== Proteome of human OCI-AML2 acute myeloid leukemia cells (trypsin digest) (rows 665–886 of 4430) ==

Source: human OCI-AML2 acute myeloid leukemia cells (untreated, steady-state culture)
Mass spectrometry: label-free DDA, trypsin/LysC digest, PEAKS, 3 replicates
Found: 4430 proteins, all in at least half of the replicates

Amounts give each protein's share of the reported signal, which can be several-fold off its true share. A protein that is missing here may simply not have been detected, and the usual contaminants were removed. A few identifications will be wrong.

symbol,accession,name,amount (ppm)
CLTA,P09496,Clathrin light chain A,230
PGM1,P36871,Phosphoglucomutase-1,230
HSPA4L,O95757,Heat shock 70 kDa protein 4L,230
OXSR1,O95747,Serine/threonine-protein kinase OSR1,230
RPA3,P35244,Replication protein A 14 kDa subunit,230
LMAN1,P49257,Protein ERGIC-53,230
DNAJB1,P25685,DnaJ homolog subfamily B member 1,230
IVD,P26440,"Isovaleryl-CoA dehydrogenase, mitochondrial",230
PFKL,P17858,"ATP-dependent 6-phosphofructokinase, liver type",230
PTPN6,P29350,Tyrosine-protein phosphatase non-receptor type 6,230
RANBP2,P49792,E3 SUMO-protein ligase RanBP2,230
ERI1,Q8IV48,3'-5' exoribonuclease 1,230
ANXA11,P50995,Annexin A11,230
COPB1,P53618,Coatomer subunit beta,230
CORO1C,Q9ULV4,Coronin-1C,220
PPID,Q08752,Peptidyl-prolyl cis-trans isomerase D,220
SRPRB,Q9Y5M8,Signal recognition particle receptor subunit beta,220
CYRIB,Q9NUQ9,CYFIP-related Rac1 interactor B,220
COMT,P21964,Catechol O-methyltransferase,220
SEPTIN7,Q16181,Septin-7,220
ASS1,P00966,Argininosuccinate synthase,220
DNAJC8,O75937,DnaJ homolog subfamily C member 8,220
RBM8A,Q9Y5S9,RNA-binding protein 8A,220
PPIH,O43447,Peptidyl-prolyl cis-trans isomerase H,220
DNAJA2,O60884,DnaJ homolog subfamily A member 2,220
PFDN6,O15212,Prefoldin subunit 6,220
RPS27L,Q71UM5,Ribosomal protein eS27-like,220
DBI,P07108,Acyl-CoA-binding protein,210
CLINT1,Q14677,Clathrin interactor 1,210
PSMB5,P28074,Proteasome subunit beta type-5,210
MDC1,Q14676,Mediator of DNA damage checkpoint protein 1,210
ETF1,P62495,Eukaryotic peptide chain release factor subunit 1,210
PSMD4,P55036,26S proteasome non-ATPase regulatory subunit 4,210
SYMPK,Q92797,Symplekin,210
USO1,O60763,General vesicular transport factor p115,210
LYAR,Q9NX58,Cell growth-regulating nucleolar protein,210
ACTN4,O43707,Alpha-actinin-4,210
CSNK2B,P67870,Casein kinase II subunit beta,210
TFAM,Q00059,"Transcription factor A, mitochondrial",210
ARHGAP4,P98171,Rho GTPase-activating protein 4,210
AZU1,P20160,Azurocidin,210
ALDOC,P09972,Fructose-bisphosphate aldolase C,210
MDN1,Q9NU22,Midasin,210
POLR2B,P30876,DNA-directed RNA polymerase II subunit RPB2,210
MAGOH,P61326,Protein mago nashi homolog,210
ALDH9A1,P49189,4-trimethylaminobutyraldehyde dehydrogenase,210
GFM1,Q96RP9,"Elongation factor G, mitochondrial",210
XPNPEP1,Q9NQW7,Xaa-Pro aminopeptidase 1,210
ELOC,Q15369,Elongin-C,210
EIF2A,Q9BY44,Eukaryotic translation initiation factor 2A,210
SRP72,O76094,Signal recognition particle subunit SRP72,210
GOT1,P17174,"Aspartate aminotransferase, cytoplasmic",200
H2AC21,Q8IUE6,Histone H2A type 2-B,200
APEH,P13798,Acylamino-acid-releasing enzyme,200
SUGT1,Q9Y2Z0,Protein SGT1 homolog,200
PREP,P48147,Prolyl endopeptidase,200
DCPS,Q96C86,m7GpppX diphosphatase,200
SARNP,P82979,SAP domain-containing ribonucleoprotein,200
CBR1,P16152,Carbonyl reductase [NADPH] 1,200
SNW1,Q13573,SNW domain-containing protein 1,200
MT-CO2,P00403,Cytochrome c oxidase subunit 2,200
RPS27,P42677,Small ribosomal subunit protein eS27,200
HMGA1,P17096,High mobility group protein HMG-I/HMG-Y,200
WBP11,Q9Y2W2,WW domain-binding protein 11,200
PNPT1,Q8TCS8,"Polyribonucleotide nucleotidyltransferase 1, mitochondrial",200
ATP5MG,O75964,"ATP synthase F(0) complex subunit g, mitochondrial",200
PLCG2,P16885,"1-phosphatidylinositol 4,5-bisphosphate phosphodiesterase gamma-2",200
MYDGF,Q969H8,Myeloid-derived growth factor,200
LAMP2,P13473,Lysosome-associated membrane glycoprotein 2,200
TOMM40,O96008,Mitochondrial import receptor subunit TOM40 homolog,200
CLPX,O76031,"ATP-dependent clpX-like chaperone, mitochondrial",200
ATP6V1A,P38606,V-type proton ATPase catalytic subunit A,200
PSMD12,O00232,26S proteasome non-ATPase regulatory subunit 12,200
TBCB,Q99426,Tubulin-folding cofactor B,200
FUBP3,Q96I24,Far upstream element-binding protein 3,200
SRSF10,O75494,Serine/arginine-rich splicing factor 10,200
ATXN10,Q9UBB4,Ataxin-10,200
FSCN1,Q16658,Fascin,200
AHCTF1,Q8WYP5,Protein ELYS,200
CIAPIN1,Q6FI81,Anamorsin,190
LSM14A,Q8ND56,Protein LSM14 homolog A,190
HDGF,P51858,Hepatoma-derived growth factor,190
STING1,Q86WV6,Stimulator of interferon genes protein,190
HK2,P52789,Hexokinase-2,190
EWSR1,Q01844,RNA-binding protein EWS,190
HK1,P19367,Hexokinase-1,190
TMOD3,Q9NYL9,Tropomodulin-3,190
CCT3,P49368,T-complex protein 1 subunit gamma,190
NCAPD2,Q15021,Condensin complex subunit 1,190
ADRM1,Q16186,Proteasomal ubiquitin receptor ADRM1,190
SNRPB2,P08579,U2 small nuclear ribonucleoprotein B'',190
ATP2A2,P16615,Sarcoplasmic/endoplasmic reticulum calcium ATPase 2,190
GATD3,P0DPI2,"Glutamine amidotransferase-like class 1 domain-containing protein 3, mitochondrial",190
CSE1L,P55060,Exportin-2,190
UFM1,P61960,Ubiquitin-fold modifier 1,190
UBE2N,P61088,Ubiquitin-conjugating enzyme E2 N,190
SRSF6,Q13247,Serine/arginine-rich splicing factor 6,190
SEC22B,O75396,Vesicle-trafficking protein SEC22b,190
RPS29,P62273,Small ribosomal subunit protein uS14,190
ATP5PF,P18859,"ATP synthase peripheral stalk subunit F6, mitochondrial",190
CSNK2A1,P68400,Casein kinase II subunit alpha,190
GAA,P10253,Lysosomal alpha-glucosidase,190
GLUD1,P00367,"Glutamate dehydrogenase 1, mitochondrial",190
RPA2,P15927,Replication protein A 32 kDa subunit,190
DCTN1,Q14203,Dynactin subunit 1,190
AIMP1,Q12904,Aminoacyl tRNA synthase complex-interacting multifunctional protein 1,190
OTUB1,Q96FW1,Ubiquitin thioesterase OTUB1,180
ZC3H15,Q8WU90,Zinc finger CCCH domain-containing protein 15,180
SUCLG2,Q96I99,"Succinate--CoA ligase [GDP-forming] subunit beta, mitochondrial",180
SMCHD1,A6NHR9,Structural maintenance of chromosomes flexible hinge domain-containing protein 1,180
DDX42,Q86XP3,ATP-dependent RNA helicase DDX42,180
PSME2,Q9UL46,Proteasome activator complex subunit 2,180
NIFK,Q9BYG3,MKI67 FHA domain-interacting nucleolar phosphoprotein,180
HMGB3,O15347,High mobility group protein B3,180
ITPR2,Q14571,"Inositol 1,4,5-trisphosphate-gated calcium channel ITPR2",180
COPE,O14579,Coatomer subunit epsilon,180
IDH3B,O43837,"Isocitrate dehydrogenase [NAD] subunit beta, mitochondrial",180
CAPN1,P07384,Calpain-1 catalytic subunit,180
ERLIN2,O94905,Erlin-2,180
DDX27,Q96GQ7,Probable ATP-dependent RNA helicase DDX27,180
CPT1A,P50416,"Carnitine O-palmitoyltransferase 1, liver isoform",180
NDUFB10,O96000,NADH dehydrogenase [ubiquinone] 1 beta subcomplex subunit 10,180
ADK,P55263,Adenosine kinase,180
ERAP1,Q9NZ08,Endoplasmic reticulum aminopeptidase 1,180
NDUFS2,O75306,"NADH dehydrogenase [ubiquinone] iron-sulfur protein 2, mitochondrial",180
TOMM20,Q15388,Mitochondrial import receptor subunit TOM20 homolog,180
XAB2,Q9HCS7,Pre-mRNA-splicing factor SYF1,180
CKAP5,Q14008,Cytoskeleton-associated protein 5,180
ANXA2,P07355,Annexin A2,180
MMTAG2,Q9BU76,Multiple myeloma tumor-associated protein 2,180
MYO1G,B0I1T2,Unconventional myosin-Ig,180
SART1,O43290,U4/U6.U5 tri-snRNP-associated protein 1,180
NDUFA5,Q16718,NADH dehydrogenase [ubiquinone] 1 alpha subcomplex subunit 5,180
SNRPC,P09234,U1 small nuclear ribonucleoprotein C,180
RTRAF,Q9Y224,"RNA transcription, translation and transport factor protein",180
PDCD5,O14737,Programmed cell death protein 5,170
CYCS,P99999,Cytochrome c,170
B2M,P61769,Beta-2-microglobulin,170
AFG3L2,Q9Y4W6,Mitochondrial inner membrane m-AAA protease component AFG3L2,170
TMEM30A,Q9NV96,Cell cycle control protein 50A,170
GANAB,Q14697,Neutral alpha-glucosidase AB,170
CHMP4B,Q9H444,Charged multivesicular body protein 4b,170
DDX23,Q9BUQ8,Probable ATP-dependent RNA helicase DDX23,170
TIPRL,O75663,TIP41-like protein,170
EIF3F,O00303,Eukaryotic translation initiation factor 3 subunit F,170
RAB14,P61106,Ras-related protein Rab-14,170
POLD1,P28340,DNA polymerase delta catalytic subunit,170
VCL,P18206,Vinculin,170
CLTB,P09497,Clathrin light chain B,170
OPA1,O60313,"Dynamin-like GTPase OPA1, mitochondrial",170
ZC3H4,Q9UPT8,Zinc finger CCCH domain-containing protein 4,170
AGPS,O00116,"Alkyldihydroxyacetonephosphate synthase, peroxisomal",170
DEF6,Q9H4E7,Differentially expressed in FDCP 6 homolog,170
SCCPDH,Q8NBX0,Saccharopine dehydrogenase-like oxidoreductase,170
EIF4G2,P78344,Eukaryotic translation initiation factor 4 gamma 2,170
TIMM50,Q3ZCQ8,Mitochondrial import inner membrane translocase subunit TIM50,170
BOP1,Q14137,Ribosome biogenesis protein BOP1,170
MEF2D,Q14814,Myocyte-specific enhancer factor 2D,170
PLPBP,O94903,Pyridoxal phosphate homeostasis protein,170
TBC1D5,Q92609,TBC1 domain family member 5,170
PDS5A,Q29RF7,Sister chromatid cohesion protein PDS5 homolog A,170
VAV1,P15498,Proto-oncogene vav,170
RBM25,P49756,RNA-binding protein 25,170
DOCK2,Q92608,Dedicator of cytokinesis protein 2,170
MYCBP,Q99417,c-Myc-binding protein,170
CNPY2,Q9Y2B0,Protein canopy homolog 2,160
RBBP4,Q09028,Histone-binding protein RBBP4,160
SERPINB8,P50452,Serpin B8,160
POLR2A,P24928,DNA-directed RNA polymerase II subunit RPB1,160
FTSJ3,Q8IY81,pre-rRNA 2'-O-ribose RNA methyltransferase FTSJ3,160
BAZ1B,Q9UIG0,Tyrosine-protein kinase BAZ1B,160
NUDT21,O43809,Cleavage and polyadenylation specificity factor subunit 5,160
CPNE1,Q99829,Copine-1,160
RAB44,Q7Z6P3,Ras-related protein Rab-44,160
ARHGEF6,Q15052,Rho guanine nucleotide exchange factor 6,160
BPNT1,O95861,"3'(2'),5'-bisphosphate nucleotidase 1",160
SMARCA4,P51532,SWI/SNF-related matrix-associated actin-dependent regulator of chromatin subfamily A member 4,160
RPL36AL,Q969Q0,Ribosomal protein eL42-like,160
SEC62,Q99442,Translocation protein SEC62,160
RNASEH2A,O75792,Ribonuclease H2 subunit A,160
PPP2R5C,Q13362,Serine/threonine-protein phosphatase 2A 56 kDa regulatory subunit gamma isoform,160
TUBB6,Q9BUF5,Tubulin beta-6 chain,160
HEATR1,Q9H583,HEAT repeat-containing protein 1,160
UTP18,Q9Y5J1,U3 small nucleolar RNA-associated protein 18 homolog,160
SUMO2,P61956,Small ubiquitin-related modifier 2,160
GTF3C5,Q9Y5Q8,General transcription factor 3C polypeptide 5,160
DDX6,P26196,Probable ATP-dependent RNA helicase DDX6,150
PPP1R9B,Q96SB3,Neurabin-2,150
PAFAH1B1,P43034,Platelet-activating factor acetylhydrolase IB subunit beta,150
NUP155,O75694,Nuclear pore complex protein Nup155,150
BOLA2,Q9H3K6,BolA-like protein 2,150
PSMD14,O00487,26S proteasome non-ATPase regulatory subunit 14,150
SRPRA,P08240,Signal recognition particle receptor subunit alpha,150
LAT2,Q9GZY6,Linker for activation of T-cells family member 2,150
PSMB3,P49720,Proteasome subunit beta type-3,150
SOAT1,P35610,Sterol O-acyltransferase 1,150
SNRNP40,Q96DI7,U5 small nuclear ribonucleoprotein 40 kDa protein,150
CBX1,P83916,Chromobox protein homolog 1,150
SLC25A5,P05141,ADP/ATP translocase 2,150
BID,P55957,BH3-interacting domain death agonist,150
NLN,Q9BYT8,"Neurolysin, mitochondrial",150
CLUH,O75153,Clustered mitochondria protein homolog,150
RPL22L1,Q6P5R6,Ribosomal protein eL22-like,150
IPO9,Q96P70,Importin-9,150
PAPSS1,O43252,Bifunctional 3'-phosphoadenosine 5'-phosphosulfate synthase 1,150
APOBR,Q0VD83,Apolipoprotein B receptor,150
SMARCD2,Q92925,SWI/SNF-related matrix-associated actin-dependent regulator of chromatin subfamily D member 2,150
NAPRT,Q6XQN6,Nicotinate phosphoribosyltransferase,150
RRP1,P56182,Ribosomal RNA processing protein 1 homolog A,150
PRKCD,Q05655,Protein kinase C delta type,150
FLOT2,Q14254,Flotillin-2,150
GATAD2A,Q86YP4,Transcriptional repressor p66-alpha,150
TOMM70,O94826,Mitochondrial import receptor subunit TOM70,150
TXNDC17,Q9BRA2,Thioredoxin domain-containing protein 17,150
M6PR,P20645,Cation-dependent mannose-6-phosphate receptor,150
SEC23B,Q15437,Protein transport protein Sec23B,150
HSD17B10,Q99714,3-hydroxyacyl-CoA dehydrogenase type-2,140
UTP14A,Q9BVJ6,U3 small nucleolar RNA-associated protein 14 homolog A,140
SF3A2,Q15428,Splicing factor 3A subunit 2,140
SARS1,P49591,"Serine--tRNA ligase, cytoplasmic",140
USP7,Q93009,Ubiquitin carboxyl-terminal hydrolase 7,140
ZRANB2,O95218,Zinc finger Ran-binding domain-containing protein 2,140